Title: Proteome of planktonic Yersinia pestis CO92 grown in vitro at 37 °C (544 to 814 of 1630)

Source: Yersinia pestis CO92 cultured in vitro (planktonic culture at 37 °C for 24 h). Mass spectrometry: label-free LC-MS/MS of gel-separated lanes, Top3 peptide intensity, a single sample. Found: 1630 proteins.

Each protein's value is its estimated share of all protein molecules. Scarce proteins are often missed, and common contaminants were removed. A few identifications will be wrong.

- Fumarate reductase subunit C (frdC); 0.02%
- Ribosome-recycling factor (frr); 0.02%
- Hemin transport protein HmuS (hmuS); 0.02%
- Aminomethyltransferase (gcvT); 0.02%
- Phospho-2-dehydro-3-deoxyheptonate aldolase (aroH); 0.02%
- Protein-export protein SecB (secB); 0.02%
- Phosphoribosylformylglycinamidine synthase (purL); 0.02%
- Purine nucleoside phosphorylase DeoD-type (deoD); 0.02%
- PhoH-like protein (YPO2619); 0.019%
- Acyl-CoA thioesterase II (tesB); 0.019%
- Glutamate-1-semialdehyde 2,1-aminomutase (hemL); 0.019%
- NADH-quinone oxidoreductase subunit B (nuoB); 0.019%
- Sulfite reductase [NADPH] hemoprotein beta-component (cysI); 0.019%
- Putative membrane protein (YPO1527); 0.019%
- Cysteine--tRNA ligase (cysS); 0.019%
- Superoxide dismutase (sodC); 0.019%
- Cell division protein ZapD (zapD); 0.019%
- Peptide chain release factor 2 (prfB); 0.019%
- Isocitrase (aceA); 0.019%
- Rhomboid protease GlpG (glpG); 0.019%
- Ribosomal RNA large subunit methyltransferase M (rlmM); 0.019%
- RNA polymerase-associated protein RapA (rapA); 0.019%
- Putative tetrapyrrole methylase (YPO3547); 0.019%
- Tryptophan--tRNA ligase (trpS); 0.019%
- Long-chain fatty acid transport protein (fadL); 0.018%
- Putative modulator of DNA gyrase (pmbA); 0.018%
- Probable 4-deoxy-4-formamido-L-arabinose-phosphoundecaprenol deformylase ArnD (arnD); 0.018%
- DNA helicase (recB); 0.018%
- GTP-binding protein (hflX); 0.018%
- Putative membrane protein (YPO3783); 0.018%
- Cell division coordinator CpoB (cpoB); 0.018%
- DNA mismatch repair protein MutS (mutS); 0.018%
- CDP-diacylglycerol--glycerol-3-phosphate 3-phosphatidyltransferase (pgsA); 0.018%
- Putative exported protein (yrbC); 0.018%
- KHG/KDPG aldolase (eda); 0.018%
- Protein-methionine-sulfoxide reductase catalytic subunit MsrP (msrP); 0.018%
- Signal recognition particle receptor FtsY (ftsY); 0.018%
- Haemin storage system, HmsS protein (hmsS); 0.018%
- 2-oxoglutarate reductase (serA); 0.018%
- Bifunctional protein FolD (folD); 0.017%
- Flavohemoprotein (hmp); 0.017%
- Cell division protein FtsX (ftsS); 0.017%
- Carbamoyl phosphate synthase small chain (carA); 0.017%
- Ditrans,polycis-undecaprenyl-diphosphate synthase ((2E,6E)-farnesyl-diphosphate specific) (uppS); 0.017%
- Peptidyl-prolyl cis-trans isomerase D (ppiD); 0.017%
- Putative gluconate permease (gntM); 0.017%
- UDP-N-acetylmuramoyl-tripeptide--D-alanyl-D-alanine ligase (mra); 0.017%
- Glycerol-3-phosphate repressor protein (glpR); 0.017%
- Putative shikimate dehydrogenase (YPO1610); 0.017%
- AMP nucleosidase (amn); 0.017%
- Probable endonuclease 4 (nfo); 0.017%
- dTDP-glucose 4,6-dehydratase (rffG); 0.017%
- Putative urea transporter (YPO2672); 0.017%
- Putative periplasmic murein peptide-binding protein (mppA); 0.017%
- Putative aldo/keto reductase (YPO2805); 0.017%
- GTPase Obg (obg); 0.017%
- Xanthine/uracil permeases family protein (yieG); 0.017%
- Cell division protein FtsA (divA); 0.017%
- Sigma E factor regulatory protein (rseB); 0.016%
- Phosphoribosylaminoimidazole-succinocarboxamide synthase (purC); 0.016%
- Nucleoid-associated protein YPO1262/y2922/YP_0879 (YPO1262); 0.016%
- Polyphosphate kinase (ppk); 0.016%
- Probable Zinc-binding dehydrogenase (YPO1653); 0.016%
- Ribosomal RNA small subunit methyltransferase A (rsmA); 0.016%
- Probable phosphatase YPO2037/y2275/YP_1880 (YPO2037); 0.016%
- Phosphopentomutase (deoB); 0.016%
- UDP-N-acetylmuramoyl-L-alanyl-D-glutamate--2,6-diaminopimelate ligase (murE); 0.016%
- Putative substrate-binding transport protein (YPO1273); 0.016%
- Putative heat shock protein (hslJ); 0.016%
- SsrA-binding protein (smpB); 0.016%
- Ribosomal RNA large subunit methyltransferase I (rlmI); 0.016%
- Multidrug translocase (cmr); 0.016%
- 2-octaprenyl-6-methoxyphenol hydroxylase (ubiH); 0.016%
- Large ribosomal subunit protein bL12 (rplL); 0.016%
- Ferrochelatase (hemH); 0.016%
- Ribosomal RNA large subunit methyltransferase J (YPO3976); 0.016%
- DM13 domain-containing protein (YPO4064); 0.016%
- tRNA pseudouridine synthase A (truA); 0.016%
- Putative protoheme IX biogenesis protein (hemY); 0.016%
- Small ribosomal subunit biogenesis GTPase RsgA (rsgA); 0.016%
- Transcriptional regulatory protein (YPO3348); 0.016%
- Succinyl-diaminopimelate desuccinylase (dapE); 0.016%
- Putative exported protein (ygiW); 0.016%
- Putative membrane protein (ybeX); 0.016%
- F1 operon positive regulatory protein (caf1R); 0.016%
- Ribosomal RNA small subunit methyltransferase H (rsmH); 0.016%
- RNA polymerase sigma-32 factor (fam); 0.015%
- Putative xanthine/uracil permease (yjcD); 0.015%
- Riboflavin synthase (ribC); 0.015%
- Chorismate synthase (aroC); 0.015%
- Bifunctional protein Aas (aas); 0.015%
- Acetate kinase (ackA); 0.015%
- Deoxyribose-phosphate aldolase 2 (deoC2); 0.015%
- Putative oxidoreductase (YPO2042); 0.015%
- Putative membrane protein (YPO2051); 0.015%
- Putative pyrroline-5-carboxylate reductase (proC); 0.015%
- Putative soluble lytic murein transglycosylase (slt); 0.015%
- Sulfate/thiosulfate import ATP-binding protein CysA (cysA); 0.015%
- Two component system response regulatory protein (cpxR); 0.015%
- tRNA sulfurtransferase (thiI); 0.015%
- Serine/threonine kinase YeaG (YPO2153); 0.015%
- Putative membrane protein (dedA); 0.015%
- Glutamate 5-kinase (proB); 0.015%
- DD-transpeptidase (b3396); 0.015%
- Malonyl CoA-acyl carrier protein transacylase (fabD); 0.014%
- Orotate phosphoribosyltransferase (pyrE); 0.014%
- Uncharacterized protein (YPMT1.71); 0.014%
- 3-deoxy-D-manno-octulosonic acid transferase (kdtA); 0.014%
- DNA mismatch repair protein MutL (mutL); 0.014%
- N-acetylmuramoyl-L-alanine amidase (YPO1023); 0.014%
- Octaprenyl-diphosphate synthase (cel); 0.014%
- Thymidine phosphorylase (deoA); 0.014%
- tRNA-cytidine(32) 2-sulfurtransferase (ttcA); 0.014%
- Leucine-responsive regulatory protein (alsB); 0.014%
- Putative ABC transporter integral membrane subunit (YPO1271); 0.014%
- D-cysteine desulfhydrase (dcyD); 0.014%
- GTP cyclohydrolase 1 (folE); 0.014%
- Putative 2-octaprenyl-3-methyl-6-methoxy-1,4-benzoquinol hydroxylase (ubiF); 0.014%
- Exodeoxyribonuclease III (xth); 0.014%
- Phosphate import ATP-binding protein PstB 2 (pstB2); 0.014%
- Putative lipoprotein (YPO2915); 0.014%
- tRNA uridine 5-carboxymethylaminomethyl modification enzyme MnmG (mnmG); 0.014%
- Tryptophan synthase beta chain (trpB); 0.014%
- Urease subunit gamma (ureA); 0.014%
- Type I-F CRISPR-associated protein Csy3 (YPO2463); 0.014%
- Replication-associated recombination protein A (YPO1378); 0.014%
- Dihydropteroate synthase (dhpS); 0.014%
- UvrABC system protein C (uvrC); 0.014%
- Ubiquinone biosynthesis O-methyltransferase (ubiG); 0.014%
- Putative exported protein (YPO3523); 0.014%
- Na(+)-translocating NADH-quinone reductase subunit B (nqrB); 0.014%
- Coproporphyrinogen-III oxidase (hemN); 0.014%
- Lipoprotein releasing system, transmembrane protein (lolE); 0.014%
- Queuine tRNA-ribosyltransferase (tgt); 0.014%
- Cardiolipin synthase A (clsA); 0.014%
- Oligopeptidase A (opdA); 0.014%
- Preprotein translocase SecE subunit (prlG); 0.013%
- Deoxyribose-phosphate aldolase 1 (deoC1); 0.013%
- ATP-dependent helicase (hrpA); 0.013%
- Putative ABC transporter ATP-binding protein (yrbF); 0.013%
- Glyoxalase (elb2); 0.013%
- Protein GrpE (grpE); 0.013%
- Possible exported protein (YPO0033); 0.013%
- Peptide chain release factor 1 (prfA); 0.013%
- Putative N-acetylglucosamine-6-phosphate deacetylase (nagA); 0.013%
- Na(+)-translocating NADH-quinone reductase subunit A (nqrA); 0.013%
- 2-dehydropantoate 2-reductase (panE); 0.013%
- CinA-like protein (YPO1210); 0.013%
- Adenylate cyclase (cya); 0.013%
- DeoR-family regulatory protein (YPO0831); 0.013%
- Lipopolysaccharide export system protein LptC (yrbK); 0.013%
- Small ribosomal subunit protein bS20 (rpsT); 0.013%
- Ribonuclease 3 (rnc); 0.013%
- Phosphate transport system permease protein PstA (pstA); 0.013%
- Probable aminotransferase (aat); 0.013%
- Pyruvate dehydrogenase complex repressor (aceC); 0.013%
- Putative membrane protein (YPO0349); 0.013%
- Yersiniabactin biosynthetic protein (irp2); 0.013%
- Sensor histidine protein kinase/phosphatase PhoQ (phoQ); 0.013%
- Putative short chain dehydrogenase (YPO2215); 0.013%
- Quinolinate phosphoribosyltransferase [decarboxylating] (nadC); 0.013%
- Enoyl-[acyl-carrier-protein] reductase [NADH] (fabV); 0.012%
- Ribonuclease G (cafA); 0.012%
- tRNA-2-methylthio-N(6)-dimethylallyladenosine synthase (miaB); 0.012%
- Putative lipoprotein (dcrB); 0.012%
- Branched-chain-amino-acid aminotransferase (ilvE); 0.012%
- GTP cyclohydrolase 1 type 2 homolog (YPO2697); 0.012%
- Chromosome partition protein MukE (mukE); 0.012%
- Guanosine-3',5'-bisbis(Diphosphate) 3'-pyrophosphydrolase (spoT); 0.012%
- 3-deoxy-manno-octulosonate cytidylyltransferase (kdsB); 0.012%
- Putative ornithine cyclodeaminase (YPO4090); 0.012%
- Nucleoside diphosphate kinase (ndk); 0.012%
- HTH-type transcriptional repressor PurR (purR); 0.012%
- UPF0261 protein YPO3839/y0391/YP_3209 (YPO3839); 0.012%
- Putative deoxyribonuclease (YPO1607); 0.012%
- Magnesium transport protein CorA (corA); 0.012%
- Ecotin (eco); 0.012%
- Autotransporter assembly factor TamA (YPO3524); 0.012%
- 33 kDa chaperonin (hslO); 0.012%
- Protein-export membrane protein SecG (secG); 0.012%
- cAMP-regulatory protein (cap); 0.012%
- Protease RseP (rseP); 0.012%
- Mannitol-1-phosphate 5-dehydrogenase (mtlD); 0.012%
- Putative DNA-binding protein (YPO0196); 0.012%
- Methionine import ATP-binding protein MetN 1 (metN1); 0.012%
- Lipoate-protein ligase A (lplA); 0.012%
- UDP-N-acetylglucosamine 2-epimerase (wecB); 0.012%
- Putative ABC transporter ATP-binding subunit (YPO1270); 0.012%
- Uncharacterized protein (YPO2149); 0.012%
- Probable short-chain dehydrogenase (ybbO); 0.012%
- Orotidine 5'-phosphate decarboxylase (pyrF); 0.012%
- DNA polymerase III subunit delta (holA); 0.011%
- Carboxy-S-adenosyl-L-methionine synthase (cmoA); 0.011%
- Glycerophosphoryl diester phosphodiesterase (ugpQ); 0.011%
- Bifunctional purine biosynthesis protein PurH (purH); 0.011%
- Protoporphyrinogen oxidase (hemG); 0.011%
- Putative fumarylacetoacetate hydrolase family protein (YPO2082); 0.011%
- Aerobic glycerol-3-phosphate dehydrogenase (Partial) (glpD); 0.011%
- Putative paraquat-inducible protein B (pqiB); 0.011%
- Bifunctional protein HldE (hldE); 0.011%
- Putative membrane protein (YPO3526); 0.011%
- Efflux pump membrane transporter (YPO3482); 0.011%
- Uncharacterized protein (YPO1588); 0.011%
- Lipoyl synthase (lipA); 0.011%
- Probable ECA polymerase (wzyE); 0.011%
- UPF0246 protein YPO0462/y3714/YP_3720 (YPO0462); 0.011%
- Phospholipase A1 (pldA); 0.011%
- Fatty acid oxidation complex subunit alpha (fadJ); 0.011%
- Sec-independent protein translocase protein TatC (mttB); 0.011%
- Beta-barrel assembly-enhancing protease (bepA); 0.011%
- Protein-L-isoaspartate O-methyltransferase (pcm); 0.011%
- Putative tellurite resistance protein (terA); 0.011%
- Acetylornithine deacetylase (argE); 0.011%
- 3,4-dihydroxy-2-butanone 4-phosphate synthase (ribB); 0.011%
- tRNA pseudouridine synthase D (truD); 0.011%
- Translation initiation factor IF-1 (infA); 0.011%
- Histidine biosynthesis bifunctional protein HisB (hisB); 0.011%
- Delta-aminolevulinic acid dehydratase (hemB); 0.011%
- Non-specific serine/threonine protein kinase (YPO1734); 0.011%
- Malate synthase (aceB); 0.011%
- Putative exported protein (YPO2305); 0.011%
- Putative exported protein (YPO0337); 0.011%
- Putative exported protein (YPO1551); 0.01%
- DNA repair protein RadA (b4389); 0.01%
- Putative amino acid-binding protein (glnH); 0.01%
- TolA colicin import membrane protein (tolA); 0.01%
- Bcr/CflA family efflux transporter (bcr); 0.01%
- Nitrogen regulatory protein P-II (glnB); 0.01%
- DNA recombination protein RmuC homolog (rmuC); 0.01%
- Chromosomal replication initiator protein DnaA (dnaA); 0.01%
- Macrolide export ATP-binding/permease protein MacB 1 (macB1); 0.01%
- Putative transport protein YPO1326/y2857/YP_1266 (YPO1326); 0.01%
- Ammonium transporter (amtB); 0.01%
- Methylglyoxal synthase (mgsA); 0.01%
- Outer-membrane lipoprotein LolB (lolB); 0.01%
- Ribosomal protein L11 methyltransferase (prmA); 0.01%
- Putative membrane transport protein (YPO0009); 0.01%
- Chaperone protein HscA (hscA); 0.01%
- DNA repair protein RecN (YPO1105); 0.01%
- Ribosomal RNA small subunit methyltransferase B (rsmB); 0.01%
- 3-octaprenyl-4-hydroxybenzoate carboxy-lyase (ubiD); 0.01%
- Small heat shock protein IbpA (ibpA); 0.01%
- Putative permease (ybbP); 0.0099%
- ADP-heptose--LPS heptosyltransferase II (rfaF); 0.0099%
- Lipid II flippase (mviN); 0.0099%
- Argininosuccinate synthase (argG); 0.0099%
- Cytoskeleton protein RodZ (rodZ); 0.0098%
- Serine acetyltransferase (cysE); 0.0098%
- Binding-protein-dependent transport protein (YPO2662); 0.0098%
- Putative potassium antiporter (rosB); 0.0098%
- Thiamine-monophosphate kinase (thiL); 0.0097%
- 4-hydroxybenzoate octaprenyltransferase (ubiA); 0.0097%
- tRNA modification GTPase MnmE (mnmE); 0.0097%
- Putative amino-acid ABC transporter (ATP-binding protein) (yecC); 0.0097%
- Ribosomal RNA large subunit methyltransferase F (rlmF); 0.0096%
- 6-phosphogluconolactonase (pgl); 0.0095%
- 2-dehydro-3-deoxygluconokinase (kdgK); 0.0095%
- 23S rRNA accumulation protein YceD (YPO1594); 0.0095%
- Sodium/proline symporter (putP); 0.0095%
- Ribosomal-protein-alanine acetyltransferase (rimJ); 0.0094%
- Uncharacterized protein (YPO3732); 0.0093%
- Bifunctional aspartokinase/homoserine dehydrogenase (metL); 0.0093%
- Aspartate carbamoyltransferase regulatory chain (pyrI); 0.0093%
- DNA helicase (YPO1440); 0.0093%
- Sec-independent protein translocase protein TatA (tatA); 0.0092%
- UPF0283 membrane protein YPO2347/y1985/YP_2134 (YPO2347); 0.0092%
- Threonine efflux protein (rhtC); 0.0092%
- Uncharacterized protein (YPO0014); 0.0092%
- Probable ATP transporter (ATP-binding protein) (mdl); 0.0091%
- GGACT domain-containing protein (YPO3522); 0.0091%
- Hypoxanthine phosphoribosyltransferase (b0125); 0.0091%